**Mouse cortex two hours after LPS injection versus undisturbed controls: polar metabolites (positive mode)**

Mice received an intraperitoneal injection of 0.5 mg/kg lipopolysaccharide (LPS), a bacterial cell wall component that triggers systemic inflammation and sickness sleep, and were killed two hours later, six hours after lights on. Their cortex was compared with that of undisturbed mice killed at the same time of day. Metabolites were measured by HILIC mass spectrometry in positive ion mode.

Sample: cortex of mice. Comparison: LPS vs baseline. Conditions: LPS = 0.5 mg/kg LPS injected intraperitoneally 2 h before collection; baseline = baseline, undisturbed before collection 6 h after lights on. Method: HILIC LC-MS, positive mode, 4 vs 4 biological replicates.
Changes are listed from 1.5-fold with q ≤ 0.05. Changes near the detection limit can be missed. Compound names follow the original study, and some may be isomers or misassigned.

Of 86 compounds tested, 1 was higher and none lower in “LPS” than in “baseline”.

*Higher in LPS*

| Metabolite | Fold change | Consistent replicates |
| --- | --- | --- |
| Tryptophan | 1.8× | 4/4 |

Tryptophan, the precursor of serotonin and of the kynurenine pathway that inflammation activates, rises in cortex after LPS. A similar rise is seen in hippocampus after LPS and a smaller one after sleep-deprivation rebound.